== Pseudomonas aeruginosa PA1752 2-dehydropantoate 2-reductase ==

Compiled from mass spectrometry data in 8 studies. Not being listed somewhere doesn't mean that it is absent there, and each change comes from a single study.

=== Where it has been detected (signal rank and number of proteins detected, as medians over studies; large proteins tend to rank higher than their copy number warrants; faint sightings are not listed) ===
* cultured cells [#1300 of 3300 (7 studies, 750 to 1700)]
* cultured cells (Pseudomonas aeruginosa with Pseudomonas phage phiKZ) [#1500 of 3300 (1 study)]
* cultured cells (Pseudomonas aeruginosa with Pseudomonas phage WCHPA-P1) [#1900 of 3400 (1 study)]